# Cricetulus griseus I79_001039 Sigma intracellular receptor 2 [G3GTQ2]

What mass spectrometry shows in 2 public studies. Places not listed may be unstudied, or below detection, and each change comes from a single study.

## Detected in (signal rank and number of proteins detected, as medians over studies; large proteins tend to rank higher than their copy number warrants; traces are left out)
* CHO-K1GS cells  #2400 of 4700 (1 study)
* CHO-K1 cells  #3200 of 5500 (1 study)

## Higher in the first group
* stationary phase (168 h) vs exponential growth phase (96 h), in non-antibody-producing CHO-K1GS cells grown in shake-flask culture: 1.5-fold (n=4)